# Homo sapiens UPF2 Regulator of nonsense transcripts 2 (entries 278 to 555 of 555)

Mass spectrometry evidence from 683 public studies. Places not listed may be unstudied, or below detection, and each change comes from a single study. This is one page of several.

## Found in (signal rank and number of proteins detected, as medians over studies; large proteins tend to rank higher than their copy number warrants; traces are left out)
DAOY cells | #3100 of 7000 (1 study)
placenta barrier model | #3100 of 7000 (1 study)
CCRF-CEM cells | #2200 of 3600 (1 study)
H460 cells | #3000 of 6500 (1 study)
CD8+ T cell clones | #2000 of 2800 (1 study)
regulatory T cells | #2100 of 3100 (1 study)
SKM-1 cells | #2900 of 6000 (1 study)
MCF10A cells | #3200 of 7200 (5 studies, 440 to 3500)
BT40 cells | #2500 of 4600 (1 study)
A549 cells | #3200 of 7200 (19 studies, middle half 2700 to 3800)
CA1 region of hippocampus | #2700 of 5300 (1 study)
mobilized peripheral blood CD34+ cells | #3400 of 8300 (1 study)
iPSC-derived microglia | #3100 of 6700 (2 studies, 2400 to 3700)
breast tumor | #2600 of 4900 (3 studies, 2600 to 3000)
melanoma | #3200 of 7400 (2 studies, 2900 to 3500)
H9 embryonic stem cells | #2500 of 4600 (1 study)
MKL-1 cells (Homo sapiens with Merkel cell polyomavirus) | #2300 of 3900 (1 study)
HEK293 cells | #3200 of 7100 (32 studies, middle half 2300 to 3600)
CD3+ T cells | #2100 of 3100 (1 study)
WM239A cells | #3200 of 7200 (1 study)
keratinocytes | #2500 of 4300 (1 study)
AML blasts | #2900 of 5800 (2 studies, 2600 to 3100)
bladder cancer cell lines | #2600 of 4900 (1 study)
HPAF-II cells | #2700 of 4900 (1 study)
OV231 cells | #3200 of 7200 (1 study)
intermediate monocytes | #2400 of 4100 (1 study)
Caco-2 cells | #3000 of 6000 (4 studies, 2300 to 3500)
hippocampus | #2800 of 5300 (1 study)
Huh1 cells | #2900 of 5900 (2 studies, 2300 to 3500)
valve interstitial cells | #3300 of 7600 (1 study)
prostate cancer cells | #3800 of 9600 (1 study)
low-grade serous ovarian carcinoma cell lines | #2800 of 5500 (1 study)
DU145 cells | #3000 of 6000 (1 study)
A549 cells (Homo sapiens with Influenza A virus) | #3200 of 7100 (4 studies, 2500 to 5300)
NCI-H2030 cells | #3000 of 6200 (1 study)
293T cells (Homo sapiens with Severe acute respiratory syndrome coronavirus 2) | #3300 of 7600 (1 study)
SK-N-BE(2) cells (Homo sapiens with Human alphaherpesvirus 3) | #2900 of 5600 (1 study)
lung tumor | #3100 of 6600 (3 studies, 2800 to 3500)
293T cells | #3400 of 7600 (1 study)
Caco-2 cells (Homo sapiens with Severe acute respiratory syndrome coronavirus 2) | #2800 of 5200 (3 studies, 2000 to 3500)
A-498 cells | #3300 of 7400 (1 study)
A549-ACE2 cells (Homo sapiens with Severe acute respiratory syndrome coronavirus 2) | #2900 of 5700 (3 studies, 2000 to 3700)
skin fibroblasts | #2500 of 4300 (6 studies, 1700 to 4800)
MOLT-16 cells | #2200 of 3400 (1 study)
cardiac organoids | #3200 of 6600 (1 study)
MAST109 cells | #3600 of 8700 (1 study)
Flp-In 293 cells | #3400 of 7700 (1 study)
A549-ACE2 cells | #2900 of 5700 (3 studies, 2100 to 3600)
Hep3B2.1-7 cells | #3200 of 6600 (1 study)
SW620 cells | #3200 of 6800 (3 studies, 1800 to 3600)
liver sinusoidal endothelial cells | #3200 of 6800 (1 study)
A431 cells | #3500 of 8000 (2 studies, 3300 to 3700)
CHME3 cells | #2400 of 3800 (1 study)
Huh7 cells (Homo sapiens with SARS coronavirus) | #3200 of 6500 (1 study)
AMO-1 cells | #2900 of 5300 (1 study)
QBI-293 cells | #3300 of 7000 (1 study)
iPSC-derived midbrain progenitor cells | #3200 of 6700 (1 study)
pericytes | #3200 of 6500 (1 study)
tonsil | #2800 of 5000 (1 study)
TT cells | #3600 of 8100 (1 study)
exocrine pancreas | #3300 of 6700 (1 study)
colon goblet cells | #3300 of 6800 (1 study)
kidney organoids | #2300 of 3400 (1 study)
iPSC-derived cardiac cells | #3300 of 6800 (1 study)
N/TERT keratinocytes | #2700 of 4700 (1 study)
PEER cells | #2300 of 3400 (1 study)
Mast97 cells | #3700 of 8700 (1 study)
dentate gyrus | #2800 of 4900 (1 study)
macrophages | #2500 of 3900 (1 study)
astrocytes | #3000 of 5600 (1 study)
ECRF24 cells | #2300 of 3300 (1 study)
HSB-2 cells | #2300 of 3300 (1 study)
LS174T cells | #3100 of 6000 (1 study)
C-28/I2 cells | #2500 of 3800 (1 study)
22Rv1 cells | #3200 of 6000 (5 studies, 1700 to 4000)
SK-OV-3 cells | #2900 of 4800 (3 studies, 2300 to 3400)
bone marrow mesenchymal stromal cells | #3100 of 5800 (1 study)
temporal cortex | #2800 of 4800 (2 studies, 2300 to 3400)
HCT-15 cells | #3100 of 5900 (2 studies, 2500 to 3800)
astrocytes (Homo sapiens with Severe acute respiratory syndrome coronavirus 2) | #3100 of 5600 (1 study)
iPSC-derived myoblasts | #3100 of 5700 (1 study)
Capan-2 cells | #2900 of 4900 (1 study)
HEK293T cells (Homo sapiens with Severe acute respiratory syndrome coronavirus 2) | #3000 of 5200 (1 study)
pericytes (Homo sapiens with Severe acute respiratory syndrome coronavirus 2) | #3300 of 6500 (1 study)
Huh7 cells | #3600 of 7500 (8 studies, middle half 3200 to 3800)
PeTa cells | #2500 of 3700 (1 study)
pericytes (Homo sapiens with Human immunodeficiency virus 1 with Severe acute respiratory syndrome coronavirus 2) | #3300 of 6500 (1 study)
iPSC-derived macrophages | #3500 of 7200 (2 studies, 3500 to 3600)
tumor pericytes | #3100 of 5600 (1 study)
skin-derived mast cells | #2700 of 4100 (1 study)
OE33 cells | #3100 of 5500 (1 study)
THP-1 cells (Homo sapiens with Semliki Forest virus) | #2900 of 4900 (1 study)
cerebral organoids | #3400 of 6800 (5 studies, 2900 to 4700)
HEK293 Flp-In cells | #3800 of 8400 (1 study)
T cells | #2900 of 4700 (2 studies, 2600 to 3100)
cholangiocytes | #3600 of 7500 (1 study)
Huh7 cells (Homo sapiens with Severe acute respiratory syndrome coronavirus 2) | #3700 of 7600 (1 study)
synovial fibroblasts | #3300 of 6000 (1 study)
PEO1 cells | #3400 of 6300 (1 study)
HFF-1 cells | #3100 of 5400 (3 studies, 2300 to 3400)
brain | #3400 of 6300 (1 study)
leukemic stem/progenitor cells | #3800 of 7800 (1 study)
sperm | #3500 of 6800 (2 studies, 2800 to 4200)
IMR-90 cells | #3700 of 7500 (1 study)
H1299 cells | #3700 of 7500 (2 studies, 3200 to 4200)
pancreatic islets | #3300 of 5800 (2 studies, 2700 to 3800)
urothelial tumoroids | #2700 of 3800 (1 study)
double-positive cells | #3300 of 5800 (1 study)
Ewing sarcoma cells | #3700 of 7300 (1 study)
breast | #3500 of 6600 (2 studies, 2500 to 4400)
coronary artery smooth muscle cells | #2700 of 4000 (1 study)
neurons | #3300 of 5800 (1 study)
perirhinal cortex | #3000 of 4900 (1 study)
gastric cancer cell lines | #3700 of 7500 (1 study)
KCNR cells | #4000 of 8700 (1 study)
head and neck squamous cell carcinoma tumor | #4200 of 9200 (1 study)
ovarian tumor | #3700 of 7300 (3 studies, 3400 to 4400)
pancreatic neuroendocrine neoplasm | #3600 of 7000 (1 study)
pancreatic cancer cells | #3700 of 7000 (2 studies, 3400 to 3900)
iPSC-derived endothelial cells | #3600 of 6700 (1 study)
skin organoid epidermis | #3700 of 7100 (1 study)
A549 cells (Homo sapiens with Influenza B virus) | #3200 of 5300 (1 study)
Calu-3 cells (Homo sapiens with Severe acute respiratory syndrome coronavirus 2) | #3800 of 7400 (3 studies, 1500 to 4500)
ERα-CALUX cells | #3000 of 4700 (1 study)
HFF-1 cells (Homo sapiens with Human betaherpesvirus 5) | #3100 of 5100 (1 study)
CaOV3 cells | #3100 of 5000 (1 study)
OVSAHO cells | #3100 of 5000 (1 study)
kidney tubulointerstitium | #3600 of 6800 (1 study)
HMC3 cells | #4000 of 8100 (2 studies, 3500 to 4400)
colon | #3300 of 5600 (2 studies, 2800 to 3900)
endothelial colony forming cells | #4100 of 8300 (1 study)
EGI-1 cells | #3400 of 5800 (1 study)
telencephalic organoids | #3500 of 5900 (1 study)
lung microvascular endothelial cells | #3100 of 4600 (1 study)
neural stem cells | #4200 of 8400 (2 studies, 3800 to 4500)
dermal lymphatic endothelial cells | #3100 of 4600 (1 study)
SU.86.86 cells | #4000 of 7900 (1 study)
LX-2 cells | #3900 of 7300 (2 studies, 3600 to 4200)
colorectal tumor | #4100 of 8000 (2 studies, 3600 to 4600)
RCC4 cells | #3600 of 6300 (1 study)
CD8+ CAR-T cells | #3600 of 6400 (1 study)
SK-N-BE(2) cells | #3700 of 6600 (2 studies, 3100 to 4300)
colon cancer cells | #3600 of 6100 (1 study)
hepatic stellate cells | #3700 of 6400 (1 study)
iPSC-derived cardiomyocyte differentiation culture | #3000 of 4400 (1 study)
enteroids | #3700 of 6300 (1 study)
glioblastoma cells | #3900 of 7200 (3 studies, 2700 to 4000)
HBEC3-KT cells | #3100 of 4600 (1 study)
pancreas | #3700 of 6200 (3 studies, 2700 to 3800)
AC16 cells | #3800 of 6500 (2 studies, 3400 to 4100)
iPSC-derived retinal pigment epithelium | #4100 of 7600 (1 study)
cerebral cortex | #3700 of 6100 (2 studies, 3500 to 3800)
HPNE cells | #3300 of 4900 (1 study)
NCI-H1975 cells | #4200 of 7900 (1 study)
A375 cells | #3700 of 6200 (9 studies, middle half 3600 to 4000)
astrocytes (Homo sapiens with Human immunodeficiency virus 1 with Severe acute respiratory syndrome coronavirus 2) | #3500 of 5600 (1 study)
AGS cells | #3400 of 5300 (3 studies, 3300 to 3600)
entorhinal cortex | #3300 of 4800 (1 study)
NT2-D1 cells | #3300 of 4800 (1 study)
coronary artery endothelial cells | #3300 of 4800 (1 study)
A549-ACE2 cells (Homo sapiens with Severe acute respiratory syndrome-related coronavirus) | #3600 of 5700 (1 study)
SK-MEL-2 cells | #3900 of 6600 (1 study)
LM3 cells | #3500 of 5300 (1 study)
PNT1A cells | #3600 of 5300 (1 study)
Calu-3 cells | #4200 of 7400 (2 studies, 3900 to 4500)
HCCLM3 cells | #3700 of 5800 (1 study)
induced hepatocytes | #3800 of 5900 (1 study)
intestinal organoid monolayers (Homo sapiens with microbial community) | #3900 of 6300 (1 study)
GSC456 glioblastoma stem cells | #4200 of 7000 (1 study)
LPS141 cells | #4100 of 6600 (1 study)
MFM223 and MDA-MB-231 cells | #4200 of 6900 (1 study)
pluripotent stem cells | #3800 of 5600 (1 study)
pancreatic tumor | #4600 of 8200 (2 studies, 4400 to 4900)
bronchial epithelial cells (Homo sapiens with Severe acute respiratory syndrome-related coronavirus) | #3700 of 5400 (1 study)
intestinal epithelial cell monolayers | #3800 of 5500 (1 study)
N/TERT-1 keratinocytes | #4200 of 6900 (1 study)
EBC-1 cells | #4300 of 7100 (1 study)
kidney | #4100 of 6400 (1 study)
iPSC-derived dopaminergic neurons | #4800 of 8800 (1 study)
HUVEC-CS cells | #4000 of 5900 (1 study)
Merkel cell carcinoma xenograft tumor (Homo sapiens with Mus musculus) | #5300 of 11000 (1 study)
BE(2)-C cells | #4500 of 7400 (1 study)
synovial membrane | #4400 of 7000 (1 study)
liver metastasis | #4500 of 7000 (1 study)
microglia | #4700 of 7200 (1 study)
prostate cancer organoids | #4800 of 7100 (1 study)
thoracic aorta | #4800 of 6800 (1 study)

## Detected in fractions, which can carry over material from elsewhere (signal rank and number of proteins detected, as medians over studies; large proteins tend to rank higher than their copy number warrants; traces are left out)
fibroblasts, organelles (Homo sapiens with Murine respirovirus) | #870 of 6700 (1 study)
MDS-L cells, nucleus | #590 of 2400 (1 study)
fibroblasts, organelles | #990 of 6700 (1 study)
Huh7 cells, cytoplasm | #940 of 5700 (1 study)
vascular smooth muscle cells, extracellular vesicles | #790 of 3900 (1 study)
K562 cells, NP-40-soluble fraction | #1100 of 5400 (1 study)
fibroblasts, cytosol | #1200 of 6100 (1 study)
fibroblasts, cytosol (Homo sapiens with Murine respirovirus) | #1300 of 5900 (1 study)
fibroblasts, nucleus | #1600 of 6600 (1 study)
fibroblasts, nucleus (Homo sapiens with Murine respirovirus) | #1600 of 6600 (1 study)

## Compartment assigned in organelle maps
nucleus (UniProt gives cytoplasm and perinuclear region) | U2OS cells, THP-1 cells, CFBE41o- cells

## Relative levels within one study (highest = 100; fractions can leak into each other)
BEL-1 cells cell surface 100, KOPN-8 cells cell surface 75, BV-173 cells cell surface 46, REH cells cell surface 32, down to SUP-B15 cells cell surface 21
HEL92.1.7 cells 100, Kasumi-1 cells 94, UT-7 cells 92, MV4-11 cells 88, down to HL-60 cells 28
RPMI-7951 cells 100, SH-4 cells 72, A375 cells 71, G-361 cells 67, down to SK-MEL-3 cells 49
COR-L24 cells 100, KYSE-270 cells 75, TT cells 55, SU.86.86 cells 37
HLE cells 100, HuH-6 cells 80, HLF cells 80, HuH-1 cells 78, down to HepG2 cells 39
BLM cells 100, K562 cells 88, MCF7 cells 85, A431 cells 84, down to NCI-H1975 cells 48
Panc 10.05 cells 100, HPAC cells 69, AsPC-1 cells 62, PANC-1 cells 55, down to SW1990 cells 27
fractions of neural stem cells: nucleus 100, whole 43, cytosol 38
fractions of HEK293T cells: whole 100, microsomes 83, SEC61b-positive ER membrane vesicles 40

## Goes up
surgically resected breast tissue from patients with triple-negative breast cancer; triple-negative breast tumor vs matched adjacent non-tumor tissue: 1.6× (n=9)
human HAP1 cells; USP18 knockout vs wild type, both treated with IFN: 1.7× (n=3)
human HEK293 cells; MRPS31 knockout vs wild type: 1.8× (n=4)
human HT-29 colorectal adenocarcinoma cells; 25 µM mitragynine (24 h) vs DMSO vehicle: 1.8× (n=5)
human HT-29 colorectal adenocarcinoma cells; 50 µM mitragynine (24 h) vs DMSO vehicle: 1.7× (n=5)
human K562 cells; 10-fold excess cysteine vs complete medium (24 h): 1.7× (n=4)
liver tissue from patients with hepatocellular carcinoma; hepatocellular carcinoma tumor vs adjacent non-tumor tissue: 2.6× (n=124)
human RD embryonal rhabdomyosarcoma cells; STAU1 knockdown vs control: 1.9× (n=3)
skin tape strips from adults with moderate-to-severe atopic dermatitis, abrocitinib arm; abrocitinib 4 weeks vs before treatment, lesional skin: 3.5× (n=11)

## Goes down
human 22Rv1 prostate cancer cells vs human RWPE-1 benign prostate epithelial cells; 22Rv1 prostate cancer cells vs benign RWPE-1 cells, both in MEM: 1.7× (n=3)
brain tissue from human donors; c9+FTLD-TDP vs healthy control: 1.8× (n=10)
10-week cortical organoids differentiated from human induced pluripotent stem cells vs human induced pluripotent stem cells (UCLiOO017-A-1 line); cortical organoids (BrainPhys medium) vs undifferentiated iPSCs: 5.2× (n=3)
human HEK293T cells; cysteine-free medium vs complete medium (24 h): 1.8× (n=4)
human imBMEP-A immortalized bone marrow erythroid progenitor cells; day 7 vs day 0 of differentiation: 5× (n=8)
H9 human embryonic stem cells differentiating into induced neurons by NGN2 induction; day 2 vs day 0 of neuronal differentiation: 1.8× (n=2)
H9 human embryonic stem cells differentiating into induced neurons by NGN2 induction; day 4 vs day 0 of neuronal differentiation: 1.5× (n=2)
H9 human embryonic stem cells differentiating into induced neurons by NGN2 induction; day 8 vs day 0 of neuronal differentiation: 2.4× (n=2)
H9 human embryonic stem cells differentiating into induced neurons by NGN2 induction; day 10 vs day 0 of neuronal differentiation: 2.4× (n=2)
H9 human embryonic stem cells differentiating into induced neurons by NGN2 induction; day 12 vs day 0 of neuronal differentiation: 1.6× (n=2)
human iPSC-derived NGN2-induced glial-free excitatory neurons (igNeurons) differentiated from iPSCs; 9 days of differentiation vs undifferentiated iPSCs: 2.1× (n=3)
human iPSC-derived NGN2-induced glial-free excitatory neurons (igNeurons) differentiated from iPSCs; day 40 neurons vs undifferentiated iPSCs: 2.5× (n=3)
human induced pluripotent stem cells differentiated into keratinocytes in culture; day 17 of differentiation vs day 0: 1.8× (n=5)
human KOLF2.1J iPSCs differentiated into neurons in culture; day 3 of neuronal differentiation vs undifferentiated iPSCs: 1.6× (n=5)
human KOLF2.1J iPSCs differentiated into neurons in culture; day 7 of neuronal differentiation vs undifferentiated iPSCs: 1.9× (n=5)
human KOLF2.1J iPSCs differentiated into neurons in culture; day 10 of neuronal differentiation vs undifferentiated iPSCs: 1.6× (n=5)
human KOLF2.1J iPSCs differentiated into neurons in culture; day 14 of neuronal differentiation vs undifferentiated iPSCs: 1.6× (n=5); this study has 2 more such comparisons
human NGN3-inducible iPSC-derived neurons (NGN3m line) differentiated in culture; day 3 vs day 0 of doxycycline-induced NGN3 differentiation: 1.9× (n=3)
human NGN3-inducible iPSC-derived neurons (NGN3m line) differentiated in culture; day 5 vs day 0 of doxycycline-induced NGN3 differentiation: 2.5× (n=3)
human Ff-I01 iPSCs differentiated into hepatocyte-like cells in 2D culture; day 7 of differentiation vs day 0 iPSCs: 1.4× (n=3)
human Ff-I01 iPSCs differentiated into hepatocyte-like cells in 2D culture; day 13 of differentiation vs day 0 iPSCs: 1.7× (n=3)
human Ff-I01 iPSCs differentiated into hepatocyte-like cells in 2D culture; day 17 of differentiation vs day 0 iPSCs: 2.3× (n=2)
human Ff-I01 iPSCs differentiated into hepatocyte-like cells in 2D culture; day 21 of differentiation vs day 0 iPSCs: 1.4× (n=3)
human K029A melanoma cells; chronic BRAF-inhibitor resistant vs parental, both DMSO-treated: 1.3× (n=3)
formalin-fixed paraffin-embedded liver tissue from patients with hepatocellular carcinoma; lymphocyte-rich hepatocellular carcinoma vs adjacent normal tissue: 2.6× (n=13)
human LNCaP prostate cancer cells vs human RWPE-1 benign prostate epithelial cells; LNCaP prostate cancer cells vs benign RWPE-1 cells, both in MEM: 1.8× (n=3)
human SH-SY5Y neuroblastoma cells; heterozygous USP7 knockout vs wild type, differentiated: 1.6× (n=3)
human THP-1 cells; Semliki Forest virus infection vs mock: 1.7× (n=4)
PMA-differentiated human THP-1 macrophages vs human THP-1 cells; PMA-differentiated M0 macrophages vs undifferentiated THP-1 monocytes: 1.6× (n=3)
human WERI-RB1 retinoblastoma cells; etoposide-resistant WERI-ETOR vs parental WERI-RB1: 1.7× (n=5)

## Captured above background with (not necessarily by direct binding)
streptavidin bead pull-downs from lysates of differentiated human KM571 muscle cells; LNA phosphorothioate SSO pull-down vs beads alone: quantified only in LNA SSO (n=3)
streptavidin bead pull-downs from lysates of differentiated human KM571 muscle cells; tcDNA TSB-T3 pull-down vs beads alone: quantified only in tcDNA TSB-T3 (n=3)
streptavidin pull-downs of biotinylated proteins from human Flp-In T-REx 293 cells expressing FLAG-TurboID constructs; FLAG-TurboID-UPF1 vs FLAG-TurboID alone, in wild-type cells: quantified only in UPF1 WT (n=3)
streptavidin pull-downs of biotinylated proteins from human Flp-In T-REx 293 cells expressing FLAG-TurboID constructs; FLAG-TurboID-UPF1 vs FLAG-TurboID alone, in SMG7 knockout cells: quantified only in UPF1 SMG7 KO (n=3)
streptavidin pull-downs of biotinylated proteins from human Flp-In T-REx 293 cells expressing FLAG-TurboID constructs; FLAG-TurboID-UPF1 vs FLAG-TurboID alone, in SMG7 knockout cells with SMG5 knockdown: quantified only in UPF1 KO+SMG5 KD (n=3)
lncRNA RAP-MS pull-downs from human foreskin fibroblasts lytically infected with HCMV Toledo; RNA1.2 sense probe vs antisense probe: quantified only in RNA1.2 sense (n=2)
proximity-labelled proteins in human Flp-In T-REx 293 UPF3B knockout cells; TurboID-UPF3B wild type vs TurboID control: quantified only in UPF3B wild type (n=3)
streptavidin pull-downs of biotinylated proteins from human HEK293 Flp-In cells expressing TurboID-RNF10 vs streptavidin pull-downs of biotinylated proteins from human HEK293 Flp-In cells expressing TurboID-eGFP; TurboID-RNF10 (24 h) pull-down vs TurboID-eGFP (6 h induction) pull-down: 2.7× (n=3)
streptavidin pull-downs of APEX2-labelled proteins from human HEK293T cells expressing APEX2 fusion constructs; wild-type ZFP36L1-APEX2 pull-down vs GFP-APEX2 control: 2.2× (n=3)
GFP-Trap pull-downs from human hTERT-RPE1 cells stably expressing GFP-WDFY2 vs GFP-Trap pull-downs from human hTERT-RPE1 cells stably expressing GFP; GFP-WDFY2 pull-down vs GFP alone: quantified only in GFP-WDFY2 (n=3)
streptavidin bead pull-downs from lysate of human INA-6 myeloma cells; probe BG135 pull-down vs control beads: 4.2× (n=3)
nucleic acid affinity pull-downs from lysates of human THP-1 cells; poly(I:C) vs poly(C): 27× (n=4)
immunoprecipitates from human U2OS cells; MCL1 pull-down vs control IgG, in control siRNA cells: 20× (n=3)
immunoprecipitates from human U2OS cells; MCL1 pull-down vs control IgG, in HUWE1 siRNA cells: 11× (n=3)

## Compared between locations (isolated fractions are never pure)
extracellular vesicles isolated by density gradient from postmortem brain tissue of individuals with Alzheimer's disease; density fraction 4 (endo-lysosomal-enriched EVs) vs fraction 1 (plasma membrane-enriched EVs): 2.2× lower (n=8)
Homo sapiens CD4+ T cells; nucleus vs cytosol, resting cells: 2.2× lower (n=3)
Homo sapiens CD4+ T cells; membrane/organelle fraction vs cytosol, resting cells: 2.2× lower (n=3)
laser-capture microdissected formalin-fixed lung tissue from humans; fibroblastic foci vs IPF alveoli: 4× lower (n=12)
Homo sapiens; fibroblasts vs iPSCs: 1.4× lower (n=3)
Homo sapiens; foreskin fibroblasts vs HS980 embryonic stem cells: 1.4× lower (n=3)
human HEK293T cells expressing cleavable epitope-tagged REEP5; microsomes vs cell lysate: 1.3× lower (n=3)
Homo sapiens; HepG2 cells vs PH5CH hepatocytes: 1.6× lower (n=3)
Homo sapiens; HUVECs vs iPSCs: 2× lower (n=3)
Homo sapiens; hiPS cells vs HEK293 cells, both carrying inducible KRAB-dCas9: 2.6× higher (n=3)
human neural stem cells; nucleus vs whole cell input: 2.1× higher (n=4)
human neural stem cells; nucleus vs cytosol: 2.4× higher (n=4)
Homo sapiens; RKO cells vs iPSCs: 1.4× lower (n=3)

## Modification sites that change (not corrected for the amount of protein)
K488 acetylation (Q9HAU5): human HAP1 cells; HDAC3 knockout with catalytically inactive HDAC3 vs wild type: 1.4× lower (n=3)
S10 phosphorylation (Q9HAU5): human BL-2 Burkitt lymphoma cells; 30 min anti-IgM stimulation vs unstimulated, both with DMSO solvent: 1.7× higher (n=2)
S1129 phosphorylation (Q9HAU5): human PANC-1 pancreatic carcinoma cells; vvDD-IL2 vaccinia virus infection vs mock: 3.1× higher (n=4)
T1093 phosphorylation (Q9HAU5): human MIA PaCa-2 pancreatic cancer cells; MRTX1257 (24 h) vs DMSO: 1.3× higher (n=4)
Y1228 phosphorylation (Q9HAU5): human BL-2 Burkitt lymphoma cells; 30 min anti-IgM stimulation vs unstimulated, both with DMSO solvent: 1.7× higher (n=2)